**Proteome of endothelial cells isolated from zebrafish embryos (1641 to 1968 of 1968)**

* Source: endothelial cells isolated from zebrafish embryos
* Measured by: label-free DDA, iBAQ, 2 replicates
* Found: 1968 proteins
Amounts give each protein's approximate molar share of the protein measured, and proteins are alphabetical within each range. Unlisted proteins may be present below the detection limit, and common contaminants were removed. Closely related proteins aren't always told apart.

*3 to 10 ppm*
* A0A0G2KCW6
* A0A0R4INN3
* A0A0R4INU1
* A0A2R8Q5A6
* abat, 4-aminobutyrate aminotransferase, mitochondrial
* abhd10b, Palmitoyl-protein thioesterase ABHD10, mitochondrial
* aclya
* acot9.1, Acyl-CoA thioesterase 9, tandem duplicate 1
* ago3, Protein argonaute-3
* agps
* aifm2, Ferroptosis suppressor protein 1
* aimp1
* alg5
* ankfy1, Ankyrin repeat and FYVE domain-containing 1
* ap1m1, AP-1 complex subunit mu-1
* arl3, ADP-ribosylation factor-like protein 3
* arpc1b, Actin-related protein 2/3 complex subunit
* atp6v1h, V-type proton ATPase subunit H
* auh, AU RNA-binding protein/enoyl-CoA hydratase
* bckdha, 2-oxoisovalerate dehydrogenase subunit alpha
* bin2b, Bridging integrator 2b
* bysl
* bzw2, eIF5-mimic protein 1
* ccdc47, PAT complex subunit CCDC47
* cgnl1, Cingulin-like 1
* clint1a
* cltcb, Clathrin heavy chain
* cnot6a, poly(A)-specific ribonuclease
* cops4, COP9 signalosome complex subunit 4
* coq8b, Atypical kinase COQ8B, mitochondrial
* cpt2, Carnitine O-palmitoyltransferase 2, mitochondrial
* csde1, Cold shock domain-containing protein E1
* cul3b
* cul4b, Cullin-4B
* cyb5r1, NADH-cytochrome b5 reductase
* cyfip1, Cytoplasmic FMR1-interacting protein 1 homolog
* cyp20a1, Cytochrome P450 20A1
* ddah2, Dimethylarginine dimethylaminohydrolase 2
* ddrgk1, DDRGK domain-containing protein 1
* ddx6, RNA helicase
* dera
* dhdh, Trans-1,2-dihydrobenzene-1,2-diol dehydrogenase
* dnm1l, Dynamin-1-like protein
* dnmt3bb.1, DNA (cytosine-5-)-methyltransferase
* ech1
* eif2b2, Translation initiation factor eIF2B subunit beta
* emc1, ER membrane protein complex subunit 1
* emc3, ER membrane protein complex subunit 3
* ephx1
* fam3c, Protein FAM3C
* fam49bb, Family with sequence similarity 49 member Bb
* fkbp10b, peptidylprolyl isomerase
* fmnl1a, Formin-like 1a
* ftcd
* ftsj3, pre-rRNA processing protein FTSJ3
* gfus.1, GDP-L-fucose synthase
* gkap1, G kinase-anchoring protein 1
* gna13a, G-protein alpha 13a
* gnl3, Guanine nucleotide-binding protein-like 3
* hdac10, Polyamine deacetylase HDAC10
* hibch, 3-hydroxyisobutyryl-CoA hydrolase, mitochondrial
* hkdc1, Hexokinase
* iqgap2, IQ motif-containing GTPase-activating protein 2
* l2hgdh, L-2-hydroxyglutarate dehydrogenase, mitochondrial
* lman1
* LOC100535398
* lonp1, Lon protease homolog, mitochondrial
* magt1, Dolichyl-diphosphooligosaccharide--protein glycosyltransferase subunit MAGT1
* map2k4a, mitogen-activated protein kinase kinase
* map2k6, Dual specificity mitogen-activated protein kinase kinase 6
* mars
* mccc1, Methylcrotonoyl-CoA carboxylase subunit alpha, mitochondrial
* mrpl13
* mt-nd4, NADH-ubiquinone oxidoreductase chain 4
* mta1, Metastasis-associated 1
* mybbp1a, Myb-binding protein 1A-like protein
* naa15b, N-alpha-acetyltransferase 15, NatA auxiliary subunit b
* nat10
* ncapd2, Condensin complex subunit 1
* ncapg, Condensin complex subunit 3
* nckap1, Nck-associated protein 1
* ndufs7, NADH dehydrogenase [ubiquinone] iron-sulfur protein 7, mitochondrial
* nsun2, tRNA (cytosine(34)-C(5))-methyltransferase
* nt5c2a, Cytosolic purine 5'-nucleotidase
* nup205, Nuclear pore complex protein Nup205
* nup54, Nucleoporin 54
* osbp, Oxysterol-binding protein
* parp2, Poly [ADP-ribose] polymerase
* pdcd4a, Programmed cell death protein 4
* pecam1a, Platelet/endothelial cell adhesion molecule 1
* pkn1a, protein kinase C
* pleca, Plectin
* polb, DNA polymerase beta
* ppp1r7, Protein phosphatase 1 regulatory subunit 7
* ppp2r5d
* prmt5, Protein arginine N-methyltransferase 5
* prpf3
* prpf40a, Pre-mRNA-processing factor 40 homolog A
* pum3, Pumilio homolog 3
* purb, Transcriptional regulator protein Pur-beta
* rasip1, Ras-interacting protein 1
* rbm12bb, RNA binding motif protein 12B
* rbm22, Pre-mRNA-splicing factor RBM22
* rfc2
* rfc4
* ric8b, Chaperone Ric-8B
* rnf40
* rpf2, Ribosome production factor 2 homolog
* rprd1b, Regulation of nuclear pre-mRNA domain-containing 1B
* rrs1, Ribosome biogenesis regulatory protein
* sec63
* sept4b, Septin
* septin12, Septin 12
* sfxn1, Sideroflexin
* si:ch73-334d15.1
* sirt2, NAD-dependent protein deacetylase sirtuin-2
* skiv2l2
* slc25a11
* slc25a24, Mitochondrial adenyl nucleotide antiporter SLC25A24
* smek1, Serine/threonine-protein phosphatase 4 regulatory subunit 3
* snx9b, Sorting nexin
* srgap2, SLIT-ROBO Rho GTPase-activating protein 2
* stag2b, Cohesin subunit SA
* stt3b, Dolichyl-diphosphooligosaccharide--protein glycosyltransferase subunit STT3B
* stxbp3
* supt6h, Transcription elongation factor SPT6
* tcea1, Transcription elongation factor
* tgm1l1, Protein-glutamine gamma-glutamyltransferase K
* tgm2b, Protein-glutamine gamma-glutamyltransferase 2
* thrap3b, Thyroid hormone receptor-associated protein 3b
* timm23, Mitochondrial import inner membrane translocase subunit Tim23
* tm9sf2
* tmem214, Transmembrane protein 214
* tomm34, Mitochondrial import receptor subunit TOM34
* tpp2, Tripeptidyl-peptidase 2
* trnau1apl, tRNA selenocysteine 1-associated protein 1-like
* uggt1
* usp7, Ubiquitin carboxyl-terminal hydrolase
* vps26a, Vacuolar protein sorting-associated protein 26A
* vps26b/vps26bl, Vacuolar protein sorting-associated protein 26B
* xpo1b
* zmpste24
* znf207a, BUB3-interacting and GLEBS motif-containing protein ZNF207a

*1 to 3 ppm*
* A0A0G2KCY3
* A0A0G2KSV9
* A0A0G2KXI9
* A0A0G2KZ18
* A0A0R4IJR6
* A0A0R4IQ11
* A0A0R4IUA6
* A0A2R8RW52
* aatf, Apoptosis-antagonizing transcription factor
* acad8, Isobutyryl-CoA dehydrogenase, mitochondrial
* acox1, Acyl-coenzyme A oxidase
* acsl3b, long-chain-fatty-acid--CoA ligase
* adam10a, Disintegrin and metalloproteinase domain-containing protein 10
* adkb
* akt2, non-specific serine/threonine protein kinase
* aqr
* asap1b, ArfGAP with SH3 domain, ankyrin repeat and PH domain 1b
* atp6v1aa
* atp6v1c1a, V-type proton ATPase subunit C 1-A
* atrx, DNA helicase
* bdh1
* bxdc2, Ribosome biogenesis protein BRX1 homolog
* cacybp
* ccdc6b, Ccdc6b protein
* cd2ap, CD2-associated protein
* chd4b, Chromodomain helicase DNA-binding protein 4b
* chmp4b, Charged multivesicular body protein 4b
* cratb, Carnitine O-acetyltransferase b
* csk, Non-specific protein-tyrosine kinase
* cul1a, Cullin-1
* cyp2ad3, Cytochrome P450, family 2, subfamily AD, polypeptide 3
* cyth1a, Cytohesin 1-like protein
* dctn3, Dynactin 3 (P22)
* ddx1, ATP-dependent RNA helicase
* ddx42, ATP-dependent RNA helicase DDX42
* ddx46, Probable ATP-dependent RNA helicase DDX46
* dhrs1, Dehydrogenase/reductase (SDR family) member 1
* dhrs12
* dhrs7b, Dehydrogenase/reductase SDR family member 7B
* dnmt1, DNA (cytosine-5)-methyltransferase
* dnttip2
* dpp9, Dipeptidyl peptidase 9
* edc4, Enhancer of mRNA-decapping protein 4
* eif2a, Eukaryotic translation initiation factor 2A
* eif5, Eukaryotic translation initiation factor 5
* esyt1b
* exoc2
* exosc10, Exosome complex component 10
* ezrb, Ezrin
* faah2b, Fatty-acid amide hydrolase 2-B
* flncb
* fmnl2a, Formin-like 2a
* fxr1, RNA-binding protein FXR1
* galnt2, Polypeptide N-acetylgalactosaminyltransferase
* gclc, Glutamate--cysteine ligase
* gga1, ADP-ribosylation factor-binding protein GGA1
* glg1a
* gna13b
* gsr
* gtf2f1
* gys1, Glycogen [starch] synthase
* hmbsa, Porphobilinogen deaminase
* hnrnpul1
* hsd17b4, Peroxisomal multifunctional enzyme type 2
* huwe1
* ipo4, Importin-4
* ipo9
* kdm1a, Lysine-specific histone demethylase
* kpna5, Importin subunit alpha-6
* lig1, DNA ligase
* lig3, DNA ligase
* llgl2, LLGL scribble cell polarity complex component 2
* LOC100329390
* lsp1
* man2b1, Alpha-mannosidase
* matr3l1.2, Matrin 3-like 1.1
* mri1, Methylthioribose-1-phosphate isomerase
* mrpl15, Large ribosomal subunit protein uL15m
* msh2
* mtmr2, Phosphatidylinositol-3,5-bisphosphate 3-phosphatase MTMR2
* myo18ab
* myo1b, Unconventional myosin-Ib
* myo1ea, Osteoclast-stimulating factor 1
* myo6a, Unconventional myosin-VI
* nelfb
* nob1, RNA-binding protein NOB1
* noc4l, Nucleolar complex protein 4 homolog
* nrd1a, Nardilysin
* nudcd1, NudC domain-containing protein 1
* nup107, Nuclear pore complex protein
* nup133, Nuclear pore complex protein Nup133
* nup155
* ogt.1
* pacsin2, Protein kinase C and casein kinase substrate in neurons 2
* palm2akap2, Palm2 and akap2 fusion
* parp3
* pfklb, ATP-dependent 6-phosphofructokinase
* pgam5, Serine/threonine-protein phosphatase PGAM5, mitochondrial
* plaa
* pora, NADPH--cytochrome P450 reductase
* ppfibp1a, PPFIA-binding protein 1a
* ppp2r5ea, Serine/threonine protein phosphatase 2A regulatory subunit
* prkci, Protein kinase C iota type
* prosc
* prpf6, Pre-mRNA-processing factor 6
* prxl2b, Prostamide/prostaglandin F synthase
* ptpn1
* ptpn11a, Tyrosine-protein phosphatase non-receptor type
* rap1gds1
* rbm25b, RNA-binding motif protein 25b
* rbm47, RNA-binding protein 47
* rtn4ip1, NAD(P)H oxidoreductase RTN4IP1, mitochondrial
* samm50a, Sorting and assembly machinery component 50 homolog A
* sec23b
* sec24c, Protein transport protein Sec24C
* setd3, Actin-histidine N-methyltransferase
* si:ch211-13c6.2, Si:ch211-13c6.2
* si:ch211-166a6.5
* si:dkey-251i10.3, Si:dkey-251i10.3
* sin3ab, Paired amphipathic helix protein Sin3a
* slc1a3a, Amino acid transporter
* slc3a2b, Solute carrier family 3 member 2b
* slc44a1a, Choline transporter-like protein
* sltm, SAFB-like transcription modulator
* snx4
* srrt, Serrate RNA effector molecule homolog
* stab1, FEEL-1
* stat3, Signal transducer and activator of transcription
* stau1, Double-stranded RNA-binding protein Staufen homolog 1
* stk26, non-specific serine/threonine protein kinase
* tbc1d5, TBC1 domain family member 5
* tcof1, Si:ch73-308l14.2
* thoc2, THO complex subunit 2
* tm9sf3
* tm9sf4, Transmembrane 9 superfamily member
* top2a, DNA topoisomerase 2
* trip12, E3 ubiquitin-protein ligase TRIP12
* uba3, NEDD8-activating enzyme E1 catalytic subunit
* ubtf, Nucleolar transcription factor 1
* utp4, Cirrhosis, autosomal recessive 1A (Cirhin)
* vars1, Valine--tRNA ligase
* wdr43
* wdr75, WD repeat-containing protein 75
* xpo7, Exportin-7
* xrcc6, DNA helicase
* yme1l1b, ATP-dependent zinc metalloprotease YME1L1
* ywhag1, 14-3-3 protein gamma-1

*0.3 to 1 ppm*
* A0A0R4IPD5
* A0A0R4IYL8
* aass, Alpha-aminoadipic semialdehyde synthase, mitochondrial
* afg3l2, AFG3-like AAA ATPase 2
* akr7a3, Aflatoxin B1 aldehyde reductase member 3
* birc6, Dual E2 ubiquitin-conjugating enzyme/E3 ubiquitin-protein ligase BIRC6
* cnot1, CCR4-NOT transcription complex subunit 1
* cul5a, Cullin-5
* dnajc10, DnaJ homolog subfamily C member 10
* E7F4G7
* ecpas, Ecm29 proteasome adaptor and scaffold
* erc1b
* heatr1, HEAT repeat-containing protein 1
* iars2, isoleucine--tRNA ligase
* idh3b, Isocitrate dehydrogenase
* itsn1
* LOC100332784
* mki67
* neb
* nol11, Nucleolar protein 11-like
* opa1, Dynamin-like GTPase OPA1, mitochondrial
* pbrm1l, Protein polybromo-1
* pkp4, Plakophilin 4
* reps1, RALBP1-associated Eps domain-containing 1
* sec24a, Protein transport protein Sec24A isoform X2
* si:ch1073-55a19.2
* si:dkey-172k15.6
* si:dkeyp-121d4.3, Si:dkeyp-121d4.3
* slc12a2, Solute carrier family 12 member 2
* sympk, Symplekin
* uggt2, UDP-glucose ceramide glucosyltransferase-like 1
* unc45a
* upf1, Regulator of nonsense transcripts 1
* znf638, Si:ch211-212k18.4

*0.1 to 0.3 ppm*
* kif13ba, Kinesin-like protein
* ubr4
* usp9, Ubiquitin carboxyl-terminal hydrolase

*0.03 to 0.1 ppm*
* ttnb